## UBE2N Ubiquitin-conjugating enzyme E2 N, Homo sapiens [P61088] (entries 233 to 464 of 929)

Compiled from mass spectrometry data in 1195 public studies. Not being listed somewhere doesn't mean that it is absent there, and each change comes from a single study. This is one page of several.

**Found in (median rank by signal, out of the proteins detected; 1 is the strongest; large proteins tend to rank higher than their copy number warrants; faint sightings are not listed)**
* type 1 skeletal muscle fibers  no. 250 of 1900 (1 study)
* THP-1 cells  no. 420 of 5100 (13 studies, middle half 310 to 750)
* stratum corneum  no. 350 of 3500 (1 study)
* HPAC cells  no. 290 of 2400 (1 study)
* cortical neurons  no. 270 of 2200 (1 study)
* HL-60 cells  no. 440 of 5500 (4 studies, 380 to 1600)
* lentoid bodies  no. 550 of 8700 (1 study)
* HepAD38 cells  no. 390 of 4400 (1 study)
* low-density neutrophils  no. 340 of 3200 (1 study)
* SW1463 cells  no. 550 of 8600 (1 study)
* AsPC-1 cells  no. 300 of 2500 (1 study)
* A431 cells  no. 470 of 6200 (2 studies, 400 to 540)
* LNCaP cells  no. 420 of 5000 (6 studies, 110 to 680)
* organotypic epidermis  no. 490 of 6700 (1 study)
* B cells  no. 320 of 2900 (3 studies, 200 to 1500)
* aortic valve  no. 370 of 3800 (1 study)
* EA.hy926 cells  no. 530 of 7900 (2 studies, 290 to 780)
* cultured cancer cells  no. 550 of 8300 (1 study)
* iPSC-derived macrophages  no. 440 of 5300 (3 studies, 420 to 590)
* pheochromocytoma cells  no. 360 of 3600 (1 study)
* prostate  no. 410 of 4700 (2 studies, 360 to 460)
* platelets  no. 360 of 3500 (4 studies, 300 to 1300)
* left ventricle  no. 460 of 5600 (4 studies, 280 to 1000)
* HCT116 cells  no. 470 of 6000 (22 studies, middle half 330 to 750)
* MD55A3 cells  no. 540 of 7700 (1 study)
* IGROV1 cells  no. 440 of 5200 (1 study)
* pluripotent stem cell-derived neurons  no. 390 of 4100 (1 study)
* patient-derived tumoroids  no. 500 of 6600 (1 study)
* LN-229 cells  no. 330 of 2900 (1 study)
* Mast97 cells  no. 580 of 8700 (1 study)
* T-ALL cells  no. 540 of 7500 (1 study)
* HT-29 cells  no. 570 of 8300 (4 studies, 150 to 840)
* iPSC-derived astrocytes (Homo sapiens with JC polyomavirus)  no. 540 of 7600 (1 study)
* umbilical vein endothelial cells  no. 470 of 5600 (4 studies, 270 to 530)
* olfactory neuroepithelial cells  no. 340 of 2900 (1 study)
* PL45 cells  no. 310 of 2500 (1 study)
* intestinal organoid monolayers (Homo sapiens with microbial community)  no. 510 of 6300 (1 study)
* microglia  no. 540 of 7200 (1 study)
* soleus muscle  no. 380 of 3600 (1 study)
* dermal fibroblasts  no. 480 of 5700 (9 studies, middle half 290 to 740)
* U251 cells  no. 530 of 6600 (2 studies, 500 to 550)
* differentiated SH-SY5Y cells  no. 240 of 1300 (1 study)
* U-937 cells  no. 490 of 5800 (5 studies, 360 to 1300)
* stem cell-derived cardiomyocyte aggregates  no. 410 of 4000 (1 study)
* IMR-90 cells  no. 560 of 7500 (1 study)
* MelJuSo cells  no. 530 of 6700 (1 study)
* mature monocyte-derived dendritic cells  no. 400 of 3800 (1 study)
* cerebral cortex  no. 510 of 6100 (2 studies, 400 to 620)
* cerebellar cortex  no. 260 of 1500 (1 study)
* low-grade serous ovarian carcinoma cell lines  no. 490 of 5500 (1 study)
* NCI-H660 cells  no. 640 of 9500 (1 study)
* colon  no. 440 of 4300 (7 studies, 250 to 990)
* fibroblasts (Homo sapiens with human cytomegalovirus)  no. 540 of 6600 (1 study)
* 2102Ep cells  no. 380 of 3200 (1 study)
* HBEC3-KT cells  no. 460 of 4600 (1 study)
* hippocampus  no. 440 of 4200 (3 studies, 220 to 450)
* peripheral blood leukemia cells  no. 510 of 5600 (3 studies, 480 to 820)
* paraganglioma  no. 400 of 3500 (1 study)
* DLD-1 cells  no. 600 of 7800 (4 studies, 370 to 800)
* epidermis of skin equivalent  no. 410 of 3700 (1 study)
* HPNE cells  no. 480 of 4900 (1 study)
* frontal cortex  no. 410 of 3700 (5 studies, 270 to 790)
* SK-N-SH cells (Homo sapiens with Japanese encephalitis virus)  no. 390 of 3200 (1 study)
* MDA-MB-231 cells  no. 470 of 4700 (32 studies, middle half 330 to 830)
* occipital cortex  no. 420 of 3800 (1 study)
* reticulocytes  no. 230 of 1200 (1 study)
* Burkitt lymphoma tumor  no. 480 of 4900 (1 study)
* skull  no. 450 of 4200 (2 studies, 280 to 620)
* HepG2 cells  no. 580 of 7000 (14 studies, middle half 370 to 660)
* dermal microvascular endothelial cells  no. 570 of 6700 (2 studies, 210 to 920)
* THP-1 macrophages  no. 490 of 4900 (9 studies, middle half 330 to 510)
* colorectal tumor  no. 550 of 6100 (3 studies, 270 to 620)
* H9 embryonic stem cells  no. 470 of 4600 (1 study)
* HCC827 cells  no. 470 of 4500 (2 studies, 450 to 490)
* HEK293T cells  no. 530 of 5600 (34 studies, middle half 330 to 670)
* granulosa cells  no. 510 of 5200 (2 studies, 300 to 720)
* jejunal enterocytes  no. 560 of 6200 (1 study)
* HPAF-II cells  no. 440 of 3800 (2 studies, 340 to 540)
* diffuse intrinsic pontine glioma cells  no. 360 of 2600 (1 study)
* MCF10A cells  no. 530 of 5600 (9 studies, middle half 420 to 830)
* EGI-1 cells  no. 540 of 5800 (1 study)
* KM12C cells  no. 590 of 6800 (1 study)
* brainstem  no. 450 of 4000 (1 study)
* Huh7 cells  no. 600 of 7000 (12 studies, middle half 380 to 990)
* enteroids  no. 580 of 6300 (1 study)
* HFFF-TERT fibroblasts (Homo sapiens with Vaccinia virus)  no. 610 of 6900 (2 studies, 360 to 860)
* medulla oblongata  no. 390 of 2900 (1 study)
* macrophages  no. 450 of 3900 (1 study)
* SK-N-BE(2) cells  no. 550 of 5600 (1 study)
* colon organoids  no. 420 of 3300 (3 studies, 190 to 530)
* DKFZ-BT40 cells  no. 550 of 5600 (1 study)
* fibroblasts (Homo sapiens with Murine respirovirus)  no. 630 of 7300 (1 study)
* lymph node perfusate  no. 280 of 1500 (1 study)
* neutrophils  no. 400 of 2900 (3 studies, 350 to 870)
* monocytes  no. 400 of 3000 (3 studies, 270 to 480)
* blood neutrophils  no. 460 of 3800 (9 studies, middle half 380 to 560)
* neural stem cell spheroids  no. 380 of 2600 (1 study)
* SK-N-SH cells (Homo sapiens with West Nile virus)  no. 420 of 3200 (1 study)
* SK-HEP-1 cells  no. 450 of 3600 (1 study)
* Calu-3 cells (Homo sapiens with Severe acute respiratory syndrome coronavirus 2)  no. 640 of 7400 (4 studies, 290 to 1000)
* OCI-AML2 cells  no. 540 of 5200 (2 studies, 320 to 760)
* OVCAR-3 cells  no. 700 of 8700 (2 studies, 290 to 1100)
* SNU-387 cells  no. 600 of 6300 (2 studies, 210 to 980)
* SCC61 cells  no. 440 of 3300 (1 study)
* THP-1 cells (Homo sapiens with Mycobacterium marinum)  no. 420 of 3100 (1 study)
* HUVEC-CS cells  no. 580 of 5900 (1 study)
* Jurkat cells  no. 500 of 4400 (11 studies, middle half 290 to 680)
* head and neck squamous cell carcinoma tumor  no. 730 of 9200 (1 study)
* RCC4 cells  no. 610 of 6300 (1 study)
* cardiac organoids  no. 480 of 3900 (1 study)
* keratinocytes  no. 510 of 4400 (2 studies, 450 to 570)
* T24 cells  no. 600 of 6100 (2 studies, 250 to 950)
* mature monocyte-derived dendritic cells (Homo sapiens with human herpesvirus 2)  no. 480 of 3800 (1 study)
* glioblastoma cells  no. 540 of 4800 (4 studies, 320 to 930)
* pancreatic islets  no. 530 of 4700 (3 studies, 470 to 1000)
* renal proximal tubular epithelial cells  no. 670 of 7500 (1 study)
* skeletal muscle  no. 360 of 2100 (16 studies, middle half 300 to 490)
* iPSC-derived cardiomyocytes  no. 530 of 4600 (8 studies, middle half 390 to 780)
* SW480 cells  no. 640 of 6700 (6 studies, 270 to 3000)
* HFFF-TERT fibroblasts  no. 650 of 6900 (2 studies, 380 to 910)
* embryonic stem cells  no. 560 of 5100 (4 studies, 320 to 820)
* renal proximal tubular epithelial cells (Homo sapiens with BK polyomavirus)  no. 680 of 7500 (1 study)
* RPMI-8226 cells  no. 530 of 4500 (2 studies, 320 to 740)
* SK-OV-3 cells  no. 490 of 3900 (3 studies, 160 to 640)
* iPSC-derived endothelial cells  no. 640 of 6700 (1 study)
* C3A cells  no. 460 of 3400 (1 study)
* SK-N-BE(2) cells (Homo sapiens with Human alphaherpesvirus 3)  no. 590 of 5600 (1 study)
* PANC-1 and stellate cell co-culture  no. 350 of 2000 (1 study)
* gastric cancer cell lines  no. 690 of 7500 (1 study)
* SK-N-SH cells  no. 460 of 3300 (1 study)
* A549 cells (Homo sapiens with Influenza A virus)  no. 670 of 7100 (4 studies, 290 to 2900)
* colorectal cancer organoids  no. 540 of 4600 (4 studies, 440 to 780)
* pancreatic tumor  no. 600 of 5700 (2 studies, 400 to 800)
* LS174T cells  no. 620 of 6000 (1 study)
* THP-1 cells (Homo sapiens with Semliki Forest virus)  no. 560 of 4900 (1 study)
* skin fibroblasts  no. 530 of 4400 (5 studies, 450 to 1800)
* Mono-Mac-6 cells  no. 620 of 6000 (1 study)
* SNU-423 cells  no. 650 of 6600 (1 study)
* CFPAC-1 cells  no. 380 of 2300 (1 study)
* Caco-2 cells  no. 560 of 4900 (6 studies, 230 to 920)
* pericytes  no. 650 of 6500 (1 study)
* Hep3B2.1-7 cells  no. 660 of 6600 (1 study)
* breast  no. 620 of 5900 (3 studies, 480 to 2200)
* monocyte-derived mature dendritic cells (Homo sapiens with Human alphaherpesvirus 2)  no. 510 of 3900 (1 study)
* temporal lobe  no. 500 of 3800 (1 study)
* U1 cells (Homo sapiens with Human immunodeficiency virus 1)  no. 650 of 6400 (1 study)
* THP-1 macrophages (Homo sapiens with Vaccinia virus)  no. 690 of 7200 (1 study)
* SKM-1 cells  no. 640 of 6000 (1 study)
* PSN1 cells  no. 780 of 8900 (1 study)
* CD34+ hematopoietic stem/progenitor cells  no. 690 of 7000 (1 study)
* placenta  no. 370 of 2000 (2 studies, 210 to 530)
* gastric tumor tissue immune cells  no. 340 of 1600 (1 study)
* tumor pericytes  no. 630 of 5600 (1 study)
* Hs 766T cells  no. 440 of 2700 (1 study)
* HK-2 cells  no. 580 of 4600 (2 studies, 450 to 700)
* pancreas  no. 510 of 3600 (6 studies, 170 to 890)
* esophagus  no. 580 of 4600 (4 studies, 290 to 1400)
* 293T cells (Homo sapiens with Severe acute respiratory syndrome coronavirus 2)  no. 750 of 7600 (1 study)
* monocyte-derived mature dendritic cells  no. 540 of 3900 (1 study)
* ovary  no. 520 of 3600 (2 studies, 520 to 530)
* pelvis  no. 650 of 5400 (1 study)
* left atrium  no. 640 of 5300 (1 study)
* ACH-3P cells  no. 450 of 2600 (1 study)
* HPDE cells  no. 440 of 2500 (1 study)
* AML blasts  no. 670 of 5800 (2 studies, 540 to 800)
* CD8+ T cells  no. 450 of 2500 (2 studies, 360 to 540)
* dorsolateral prefrontal cortex  no. 480 of 2800 (1 study)
* blood  no. 520 of 3400 (1 study)
* prostate tumor xenograft  no. 350 of 1500 (1 study)
* NCI-H1650 cells  no. 520 of 3300 (1 study)
* MIA PaCa-2 cells  no. 630 of 5000 (8 studies, middle half 500 to 710)
* OECM-1 cells  no. 730 of 6700 (1 study)
* coronary artery endothelial cells  no. 560 of 3900 (4 studies, 220 to 1000)
* liver sinusoidal endothelial cells  no. 740 of 6800 (1 study)
* parietal cortex  no. 550 of 3700 (1 study)
* 293T cells  no. 790 of 7600 (1 study)
* exocrine pancreas  no. 700 of 5800 (2 studies, 600 to 800)
* bone marrow mesenchymal stem cells  no. 580 of 4000 (3 studies, 140 to 1100)
* iPS cells  no. 530 of 3400 (5 studies, 370 to 760)
* Purkinje cells  no. 540 of 3400 (1 study)
* MM6 cells  no. 720 of 5900 (1 study)
* monocyte-derived mature dendritic cells (Homo sapiens with Human alphaherpesvirus 1)  no. 580 of 3900 (1 study)
* epidermal keratinocytes  no. 470 of 2600 (2 studies, 180 to 760)
* NB1 cells  no. 860 of 8300 (2 studies, 480 to 1200)
* blood platelets  no. 410 of 1900 (3 studies, 380 to 450)
* myocardium  no. 500 of 2800 (1 study)
* MRC-5 cells  no. 560 of 3500 (3 studies, 380 to 900)
* WPMY-1 cells  no. 530 of 3100 (1 study)
* thyroid gland  no. 610 of 4100 (2 studies, 290 to 930)
* HFF-1 cells (Homo sapiens with Monkeypox virus)  no. 530 of 3000 (1 study)
* meninges  no. 540 of 3100 (1 study)
* HMC3 cells  no. 860 of 8100 (2 studies, 790 to 940)
* H1688 cells  no. 450 of 2200 (1 study)
* HUVEC  no. 780 of 6500 (5 studies, 370 to 980)
* 786-O cells  no. 320 of 1100 (2 studies, 200 to 440)
* sputum  no. 300 of 960 (1 study)
* WM-266-4 cells  no. 480 of 2500 (1 study)
* foreskin fibroblasts  no. 530 of 3000 (1 study)
* Huh7 cells (Homo sapiens with Zika virus)  no. 420 of 1800 (1 study)
* buccal epithelial cells  no. 210 of 440 (1 study)
* primary hepatocytes  no. 690 of 4900 (3 studies, 620 to 750)
* trigeminal ganglion  no. 470 of 2300 (1 study)
* hTERT RPE-1 cells  no. 880 of 7800 (2 studies, 420 to 1300)
* HFFF-TERT fibroblasts (Homo sapiens with human cytomegalovirus)  no. 750 of 5800 (1 study)
* A549 cells (Homo sapiens with Simian adenovirus Y25 with Severe acute respiratory syndrome coronavirus 2)  no. 800 of 6400 (1 study)
* breast tumor  no. 660 of 4400 (6 studies, 280 to 2300)
* mature monocyte-derived dendritic cells (Homo sapiens with human herpesvirus 1)  no. 610 of 3800 (1 study)
* appendix  no. 450 of 2000 (1 study)
* articular chondrocytes  no. 850 of 7200 (1 study)
* pancreatic tumor stroma  no. 440 of 1900 (1 study)
* infected red blood cells (Plasmodium falciparum with Homo sapiens)  no. 440 of 1900 (1 study)
* lung  no. 560 of 3100 (11 studies, middle half 350 to 650)
* MOLT-4 cells  no. 760 of 5600 (2 studies, 270 to 1200)
* cardiac fibroblasts  no. 570 of 3200 (2 studies, 280 to 860)
* oral squamous cell carcinoma  no. 690 of 4600 (1 study)
* skin  no. 580 of 3200 (12 studies, middle half 490 to 700)
* HFE145 cells  no. 500 of 2400 (1 study)
* CD34+ bone marrow cells  no. 660 of 4100 (1 study)
* kidney  no. 520 of 2500 (5 studies, 360 to 1700)
* adrenal gland  no. 820 of 6300 (3 studies, 660 to 880)
* trophoblast stem cells  no. 680 of 4400 (1 study)
* spleen  no. 590 of 3200 (1 study)
* cerebellum  no. 620 of 3500 (4 studies, 260 to 730)
* U2OS cells  no. 850 of 6700 (12 studies, middle half 410 to 1600)
* tear fluid  no. 540 of 2700 (6 studies, 340 to 590)
* skin tumor  no. 840 of 6500 (1 study)
* iPSC-derived microglia  no. 840 of 6500 (3 studies, 250 to 920)
* white matter  no. 390 of 1400 (5 studies, 260 to 1000)
* amygdala  no. 430 of 1700 (1 study)
* tumor-associated macrophages  no. 720 of 4700 (2 studies)
* WI-38 cells  no. 530 of 2500 (1 study)
* brainstem organoids  no. 580 of 3000 (1 study)